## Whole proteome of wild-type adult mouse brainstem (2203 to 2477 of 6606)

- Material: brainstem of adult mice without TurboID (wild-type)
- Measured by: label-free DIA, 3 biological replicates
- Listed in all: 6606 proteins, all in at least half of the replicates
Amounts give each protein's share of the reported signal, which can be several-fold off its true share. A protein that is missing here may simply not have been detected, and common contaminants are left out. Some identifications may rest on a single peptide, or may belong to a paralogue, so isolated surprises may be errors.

2203. Sdc3 (Syndecan-3)  38 ppm
2204. Abhd6 (Monoacylglycerol lipase ABHD6)  38 ppm
2205. Ggct (Gamma-glutamylcyclotransferase)  38 ppm
2206. Stub1 (E3 ubiquitin-protein ligase CHIP)  38 ppm
2207. Gprin3 (G protein-regulated inducer of neurite outgrowth 3)  38 ppm
2208. Tagln2 (Transgelin-2)  38 ppm
2209. Hdgfl2 (Hepatoma-derived growth factor-related protein 2)  38 ppm
2210. Rragc (Ras-related GTP-binding protein C)  38 ppm
2211. Fry (Protein furry homolog)  38 ppm
2212. Comt (Catechol O-methyltransferase)  38 ppm
2213. Cacnb4 (Voltage-dependent L-type calcium channel subunit beta-4)  38 ppm
2214. Wdr4 (tRNA (guanine-N(7)-)-methyltransferase non-catalytic subunit WDR4)  38 ppm
2215. Epn3 (Epsin-3)  38 ppm
2216. Bcam (Basal cell adhesion molecule)  38 ppm
2217. Taok1 (Serine/threonine-protein kinase TAO1)  38 ppm
2218. Bola2 (BolA-like protein 2)  38 ppm
2219. Capn1 (Calpain-1 catalytic subunit)  38 ppm
2220. Pycr2 (Pyrroline-5-carboxylate reductase 2)  38 ppm
2221. Ache (Acetylcholinesterase)  37 ppm
2222. Smu1 (WD40 repeat-containing protein SMU1)  37 ppm
2223. Chmp2a (Charged multivesicular body protein 2a)  37 ppm
2224. Vps13c (Intermembrane lipid transfer protein VPS13C)  37 ppm
2225. Mtdh (Protein LYRIC)  37 ppm
2226. Psmb8 (Proteasome subunit beta type-8)  37 ppm
2227. Ublcp1 (Ubiquitin-like domain-containing CTD phosphatase 1)  37 ppm
2228. Pi4k2a (Phosphatidylinositol 4-kinase type 2-alpha)  37 ppm
2229. Slc25a15 (Mitochondrial ornithine transporter 1)  37 ppm
2230. Ablim1 (Actin-binding LIM protein 1)  37 ppm
2231. Chl1 (Neural cell adhesion molecule L1-like protein)  37 ppm
2232. Gabrg1 (Gamma-aminobutyric acid receptor subunit gamma-1)  37 ppm
2233. Get4 (Golgi to ER traffic protein 4 homolog)  37 ppm
2234. Apba1 (Amyloid-beta A4 precursor protein-binding family A member 1)  37 ppm
2235. Ostf1 (Osteoclast-stimulating factor 1)  37 ppm
2236. Mat2b (Methionine adenosyltransferase 2 subunit beta)  37 ppm
2237. Commd7 (COMM domain-containing protein 7)  37 ppm
2238. Nudcd1 (NudC domain-containing protein 1)  37 ppm
2239. Tjp2 (Tight junction protein 2)  37 ppm
2240. Ift27 (Intraflagellar transport protein 27 homolog)  37 ppm
2241. Mapk8ip1 (C-Jun-amino-terminal kinase-interacting protein 1)  37 ppm
2242. Srrm2 (Serine/arginine repetitive matrix protein 2)  37 ppm
2243. Cul2 (Cullin-2)  37 ppm
2244. Slmap (Sarcolemmal membrane-associated protein)  37 ppm
2245. Fan1 (Fanconi-associated nuclease 1)  37 ppm
2246. Syap1 (Synapse-associated protein 1)  37 ppm
2247. Tbca (Tubulin-specific chaperone A)  37 ppm
2248. Phf10 (PHD finger protein 10)  37 ppm
2249. Sms (Spermine synthase)  37 ppm
2250. Coro7 (Coronin-7)  37 ppm
2251. Lysmd2 (LysM and putative peptidoglycan-binding domain-containing protein 2)  37 ppm
2252. Mark1 (Serine/threonine-protein kinase MARK1)  37 ppm
2253. Abca2 (ATP-binding cassette sub-family A member 2)  37 ppm
2254. Brix1 (Ribosome biogenesis protein BRX1 homolog)  37 ppm
2255. Sorl1 (Sortilin-related receptor)  37 ppm
2256. Sf1 (Splicing factor 1)  37 ppm
2257. Ptprn2 (Receptor-type tyrosine-protein phosphatase N2)  37 ppm
2258. Msra (Mitochondrial peptide methionine sulfoxide reductase)  37 ppm
2259. Wasf3 (Actin-binding protein WASF3)  37 ppm
2260. Hdac11 (Histone deacetylase 11)  37 ppm
2261. Bcl2l13 (Bcl-2-like protein 13)  37 ppm
2262. Gatd1 (Glutamine amidotransferase-like class 1 domain-containing protein 1)  37 ppm
2263. Bag5 (BAG family molecular chaperone regulator 5)  37 ppm
2264. Sbds (Ribosome maturation protein SBDS)  36 ppm
2265. Ap1s2 (AP-1 complex subunit sigma-2)  36 ppm
2266. Mboat7 (Membrane-bound acylglycerophosphatidylinositol O-acyltransferase MBOAT7)  36 ppm
2267. Ppp2r5c (Serine/threonine-protein phosphatase 2A 56 kDa regulatory subunit gamma isoform)  36 ppm
2268. Ilf3 (Interleukin enhancer-binding factor 3)  36 ppm
2269. Polr2b (DNA-directed RNA polymerase II subunit RPB2)  36 ppm
2270. Pitpnc1 (Cytoplasmic phosphatidylinositol transfer protein 1)  36 ppm
2271. Syne1 (Nesprin-1)  36 ppm
2272. Sec13 (Protein SEC13 homolog)  36 ppm
2273. Glrb (Glycine receptor subunit beta)  36 ppm
2274. Ube2q1 (Ubiquitin-conjugating enzyme E2 Q1)  36 ppm
2275. Alad (Delta-aminolevulinic acid dehydratase)  36 ppm
2276. mt-Nd2 (NADH-ubiquinone oxidoreductase chain 2)  36 ppm
2277. Nlrx1 (NLR family member X1)  36 ppm
2278. Marchf5 (E3 ubiquitin-protein ligase MARCHF5)  36 ppm
2279. Mmab (Corrinoid adenosyltransferase MMAB)  36 ppm
2280. Ap3m1 (AP-3 complex subunit mu-1)  36 ppm
2281. Fntb (Protein farnesyltransferase subunit beta)  36 ppm
2282. Ssr4 (Translocon-associated protein subunit delta)  36 ppm
2283. Ist1 (IST1 homolog)  36 ppm
2284. Abhd16a (Phosphatidylserine lipase ABHD16A)  36 ppm
2285. RO60 (RNA-binding protein Ro60)  36 ppm
2286. Strn (Striatin)  36 ppm
2287. Ralb (Ras-related protein Ral-B)  36 ppm
2288. Anp32e (Acidic leucine-rich nuclear phosphoprotein 32 family member E)  36 ppm
2289. Mapk10 (Mitogen-activated protein kinase 10)  36 ppm
2290. Tpbg (Trophoblast glycoprotein)  36 ppm
2291. Setd7 (Histone-lysine N-methyltransferase SETD7)  36 ppm
2292. Relch (RAB11-binding protein RELCH)  36 ppm
2293. Dnajb1 (DnaJ homolog subfamily B member 1)  36 ppm
2294. Trio (Triple functional domain protein)  36 ppm
2295. Ppp1r11 (E3 ubiquitin-protein ligase PPP1R11)  36 ppm
2296. Rabgap1 (Rab GTPase-activating protein 1)  36 ppm
2297. Dus2 (tRNA-dihydrouridine(20) synthase [NAD(P)+]-like)  36 ppm
2298. Mapk8ip3 (C-Jun-amino-terminal kinase-interacting protein 3)  36 ppm
2299. Slc39a4 (Zinc transporter ZIP4)  36 ppm
2300. Adrm1 (Proteasomal ubiquitin receptor ADRM1)  35 ppm
2301. Armh3 (Armadillo-like helical domain-containing protein 3)  35 ppm
2302. Afg2a (ATPase family gene 2 protein homolog A)  35 ppm
2303. Emb (Embigin)  35 ppm
2304. Nherf2 (Na(+)/H(+) exchange regulatory cofactor NHE-RF2)  35 ppm
2305. Rasgrf2 (Ras-specific guanine nucleotide-releasing factor 2)  35 ppm
2306. Ebna1bp2 (Probable rRNA-processing protein EBP2)  35 ppm
2307. Chmp5 (Charged multivesicular body protein 5)  35 ppm
2308. Spg7 (Mitochondrial inner membrane m-AAA protease component paraplegin)  35 ppm
2309. Ppp2cb (Serine/threonine-protein phosphatase 2A catalytic subunit beta isoform)  35 ppm
2310. Dynlt3 (Dynein light chain Tctex-type 3)  35 ppm
2311. Sh3glb1 (Endophilin-B1)  35 ppm
2312. Tsc2 (Tuberin)  35 ppm
2313. Lamp2 (Lysosome-associated membrane glycoprotein 2)  35 ppm
2314. Nptx1 (Neuronal pentraxin-1)  35 ppm
2315. Ide (Insulin-degrading enzyme)  35 ppm
2316. Hspg2 (Basement membrane-specific heparan sulfate proteoglycan core protein)  35 ppm
2317. Luc7l (Putative RNA-binding protein Luc7-like 1)  35 ppm
2318. Ppp6c (Serine/threonine-protein phosphatase 6 catalytic subunit)  35 ppm
2319. Gsdme (Gasdermin-E)  35 ppm
2320. Rad23a (UV excision repair protein RAD23 homolog A)  35 ppm
2321. Tmed2 (Transmembrane emp24 domain-containing protein 2)  35 ppm
2322. Inpp4a (Inositol polyphosphate-4-phosphatase type I A)  35 ppm
2323. Braf (Serine/threonine-protein kinase B-raf)  35 ppm
2324. Sort1 (Sortilin)  35 ppm
2325. Nqo2 (Ribosyldihydronicotinamide dehydrogenase [quinone])  35 ppm
2326. Lrch1 (Leucine-rich repeat and calponin homology domain-containing protein 1)  35 ppm
2327. Scly (Selenocysteine lyase)  35 ppm
2328. Arhgap44 (Rho GTPase-activating protein 44)  35 ppm
2329. Frmd8 (FERM domain-containing protein 8)  35 ppm
2330. Hpcal4 (Hippocalcin-like protein 4)  35 ppm
2331. Cbr4 (3-oxoacyl-[acyl-carrier-protein] reductase)  35 ppm
2332. Acsl3 (Fatty acid CoA ligase Acsl3)  35 ppm
2333. Farsa (Phenylalanine--tRNA ligase alpha subunit)  35 ppm
2334. Adam11 (Disintegrin and metalloproteinase domain-containing protein 11)  35 ppm
2335. Stxbp3 (Syntaxin-binding protein 3)  35 ppm
2336. Jup (Junction plakoglobin)  35 ppm
2337. Clint1 (Clathrin interactor 1)  35 ppm
2338. Arhgap32 (Rho GTPase-activating protein 32)  35 ppm
2339. Gng3 (Guanine nucleotide-binding protein G(I)/G(S)/G(O) subunit gamma-3)  34 ppm
2340. Nmur1 (Neuromedin-U receptor 1)  34 ppm
2341. Lzic (Protein LZIC)  34 ppm
2342. Tnpo2 (Transportin-2)  34 ppm
2343. Coasy (Bifunctional coenzyme A synthase)  34 ppm
2344. Dhrs7 (Dehydrogenase/reductase SDR family member 7)  34 ppm
2345. Rita1 (RBPJ-interacting and tubulin-associated protein 1)  34 ppm
2346. Apip (Methylthioribulose-1-phosphate dehydratase)  34 ppm
2347. Cachd1 (VWFA and cache domain-containing protein 1)  34 ppm
2348. Larp6 (La-related protein 6)  34 ppm
2349. Nbea (Neurobeachin)  34 ppm
2350. Abcb1a (ATP-dependent translocase ABCB1)  34 ppm
2351. Nav1 (Neuron navigator 1)  34 ppm
2352. Vav3 (Guanine nucleotide exchange factor VAV3)  34 ppm
2353. Abi2 (Abl interactor 2)  34 ppm
2354. Mrpl11 (Large ribosomal subunit protein uL11m)  34 ppm
2355. Gnmt (Glycine N-methyltransferase)  34 ppm
2356. Arhgef40 (Rho guanine nucleotide exchange factor 40)  34 ppm
2357. Hap1 (Huntingtin-associated protein 1)  34 ppm
2358. Arfgef1 (Brefeldin A-inhibited guanine nucleotide-exchange protein 1)  34 ppm
2359. Tmem160 (Transmembrane protein 160)  34 ppm
2360. Kifbp (KIF-binding protein)  34 ppm
2361. Reep2 (Receptor expression-enhancing protein 2)  34 ppm
2362. Trp53i11 (Tumor protein p53-inducible protein 11)  34 ppm
2363. Ace (Angiotensin-converting enzyme)  34 ppm
2364. Slc8a2 (Sodium/calcium exchanger 2)  34 ppm
2365. Eif3k (Eukaryotic translation initiation factor 3 subunit K)  34 ppm
2366. Npc2 (NPC intracellular cholesterol transporter 2)  34 ppm
2367. Usp7 (Ubiquitin carboxyl-terminal hydrolase 7)  34 ppm
2368. Ppp2r2c (Serine/threonine-protein phosphatase 2A 55 kDa regulatory subunit B gamma isoform)  34 ppm
2369. Ndufaf4 (NADH dehydrogenase [ubiquinone] 1 alpha subcomplex assembly factor 4)  33 ppm
2370. Skt (Sickle tail protein)  33 ppm
2371. Ppfia3 (Liprin-alpha-3)  33 ppm
2372. Cd38 (ADP-ribosyl cyclase/cyclic ADP-ribose hydrolase 1)  33 ppm
2373. Stim1 (Stromal interaction molecule 1)  33 ppm
2374. Ppp1r14a (Protein phosphatase 1 regulatory subunit 14A)  33 ppm
2375. Safb (Scaffold attachment factor B1)  33 ppm
2376. Mydgf (Myeloid-derived growth factor)  33 ppm
2377. Shtn1 (Shootin-1)  33 ppm
2378. Ptpra (Receptor-type tyrosine-protein phosphatase alpha)  33 ppm
2379. Lin7b (Protein lin-7 homolog B)  33 ppm
2380. Cep95 (Centrosomal protein of 95 kDa)  33 ppm, found in 2 of 3
2381. Upf2 (Regulator of nonsense transcripts 2)  33 ppm
2382. Cbarp (Voltage-dependent calcium channel beta subunit-associated regulatory protein)  33 ppm
2383. Nudt2 (Bis(5'-nucleosyl)-tetraphosphatase [asymmetrical])  33 ppm
2384. Spdya (Speedy protein A)  33 ppm
2385. Sacs (Sacsin)  33 ppm
2386. Cmbl (Carboxymethylenebutenolidase homolog)  33 ppm
2387. Itgb1 (Integrin beta-1)  33 ppm
2388. Pdcd5 (Programmed cell death protein 5)  33 ppm
2389. Prkca (Protein kinase C alpha type)  33 ppm
2390. Alkbh3 (Alpha-ketoglutarate-dependent dioxygenase alkB homolog 3)  33 ppm
2391. Slc7a14 (Solute carrier family 7 member 14)  33 ppm
2392. Eif3a (Eukaryotic translation initiation factor 3 subunit A)  33 ppm
2393. Rpl36 (Large ribosomal subunit protein eL36)  33 ppm
2394. Gadd45gip1 (Large ribosomal subunit protein mL64)  33 ppm
2395. Gsdmd (Gasdermin-D)  33 ppm
2396. Ptprf (Receptor-type tyrosine-protein phosphatase F)  33 ppm
2397. Svip (Small VCP/p97-interacting protein)  33 ppm
2398. Ggps1 (Geranylgeranyl pyrophosphate synthase)  33 ppm
2399. Snx21 (Sorting nexin-21)  33 ppm
2400. Zmpste24 (CAAX prenyl protease 1 homolog)  33 ppm
2401. Ighg2b (Immunoglobulin heavy constant gamma 2B)  33 ppm
2402. Gbf1 (Golgi-specific brefeldin A-resistance guanine nucleotide exchange factor 1)  32 ppm
2403. Ccdc6 (Coiled-coil domain-containing protein 6)  32 ppm
2404. Trappc3 (Trafficking protein particle complex subunit 3)  32 ppm
2405. Shroom2 (Protein Shroom2)  32 ppm
2406. Gjc2 (Gap junction gamma-2 protein)  32 ppm
2407. Mob4 (MOB-like protein phocein)  32 ppm
2408. Rnf14 (E3 ubiquitin-protein ligase RNF14)  32 ppm
2409. Pigs (GPI-anchor transamidase component PIGS)  32 ppm
2410. Dgke (Diacylglycerol kinase epsilon)  32 ppm
2411. Arl6ip1 (ADP-ribosylation factor-like protein 6-interacting protein 1)  32 ppm
2412. Nek9 (Serine/threonine-protein kinase Nek9)  32 ppm
2413. Pbdc1 (Protein PBDC1)  32 ppm
2414. Akap7  32 ppm
2415. Mrps9 (Small ribosomal subunit protein uS9m)  32 ppm
2416. Rwdd1 (RWD domain-containing protein 1)  32 ppm
2417. Pfas (Phosphoribosylformylglycinamidine synthase)  32 ppm
2418. Psme2 (Proteasome activator complex subunit 2)  32 ppm
2419. Srp68 (Signal recognition particle subunit SRP68)  32 ppm
2420. Trappc9 (Trafficking protein particle complex subunit 9)  32 ppm
2421. Psmf1 (Proteasome inhibitor PI31 subunit)  32 ppm
2422. Nomo1 (BOS complex subunit NOMO1)  32 ppm
2423. Arfip2 (Arfaptin-2)  32 ppm
2424. Synrg (Synergin gamma)  32 ppm
2425. Aqp6 (Aquaporin-6)  32 ppm
2426. Ptprt (Receptor-type tyrosine-protein phosphatase T)  32 ppm
2427. Flii (Protein flightless-1 homolog)  32 ppm
2428. Lamtor1 (Ragulator complex protein LAMTOR1)  32 ppm
2429. Tinagl1 (Tubulointerstitial nephritis antigen-like)  32 ppm
2430. Eif4g1 (Eukaryotic translation initiation factor 4 gamma 1)  32 ppm
2431. Tph2 (Tryptophan 5-hydroxylase 2)  32 ppm
2432. Preb (Guanine nucleotide-exchange factor SEC12)  32 ppm
2433. Tfrc (Transferrin receptor protein 1)  32 ppm
2434. Igbp1 (Immunoglobulin-binding protein 1)  32 ppm
2435. Lman2 (Vesicular integral-membrane protein VIP36)  32 ppm
2436. Emc3 (ER membrane protein complex subunit 3)  32 ppm
2437. Kcnab1 (Voltage-gated potassium channel subunit beta-1)  32 ppm
2438. Myg1 (MYG1 exonuclease)  32 ppm
2439. Ttr (Transthyretin)  32 ppm
2440. Erc2 (ERC protein 2)  32 ppm
2441. Camk1d (Calcium/calmodulin-dependent protein kinase type 1D)  32 ppm
2442. Hp1bp3 (Heterochromatin protein 1-binding protein 3)  32 ppm
2443. Fndc3a (Fibronectin type-III domain-containing protein 3A)  32 ppm
2444. Serpina1d (Alpha-1-antitrypsin 1-4)  32 ppm
2445. Pnkd (Probable thioesterase PNKD)  32 ppm
2446. Wipi2 (WD repeat domain phosphoinositide-interacting protein 2)  32 ppm
2447. Mfn1 (Mitofusin-1)  32 ppm
2448. Rnf31 (E3 ubiquitin-protein ligase RNF31)  32 ppm
2449. Iqsec3 (IQ motif and SEC7 domain-containing protein 3)  32 ppm
2450. Cspg5 (Chondroitin sulfate proteoglycan 5)  32 ppm
2451. Rab11fip2 (Rab11 family-interacting protein 2)  31 ppm
2452. Spns2 (Sphingosine-1-phosphate transporter SPNS2)  31 ppm
2453. Hnrnph1 (Heterogeneous nuclear ribonucleoprotein H)  31 ppm
2454. Lsm8 (U6 snRNA-associated Sm-like protein LSm8)  31 ppm
2455. Huwe1 (E3 ubiquitin-protein ligase HUWE1)  31 ppm
2456. Gprin1 (G protein-regulated inducer of neurite outgrowth 1)  31 ppm
2457. Homer1 (Homer protein homolog 1)  31 ppm
2458. Cib1 (Calcium and integrin-binding protein 1)  31 ppm
2459. Plxnc1 (Plexin-C1)  31 ppm
2460. Plaa (Phospholipase A-2-activating protein)  31 ppm
2461. Prss55 (Serine protease 55)  31 ppm
2462. Rbm10  31 ppm
2463. Snrpe (Small nuclear ribonucleoprotein E)  31 ppm
2464. Marcksl1 (MARCKS-related protein)  31 ppm
2465. Rab9a (Ras-related protein Rab-9A)  31 ppm
2466. Mrps2 (Small ribosomal subunit protein uS2m)  31 ppm
2467. Nudt21 (Cleavage and polyadenylation specificity factor subunit 5)  31 ppm
2468. Tdp2 (Tyrosyl-DNA phosphodiesterase 2)  31 ppm, found in 2 of 3
2469. Penk (Proenkephalin-A)  31 ppm
2470. Slc25a10 (Mitochondrial dicarboxylate carrier)  31 ppm
2471. Ccdc25 (Coiled-coil domain-containing protein 25)  31 ppm
2472. Sbf1 (Myotubularin-related protein 5)  31 ppm
2473. Cyfip1 (Cytoplasmic FMR1-interacting protein 1)  31 ppm
2474. Actr10 (Actin-related protein 10)  31 ppm
2475. Pepd (Xaa-Pro dipeptidase)  31 ppm
2476. Ano8 (Anoctamin-8)  31 ppm
2477. Abcf1 (ATP-binding cassette sub-family F member 1)  31 ppm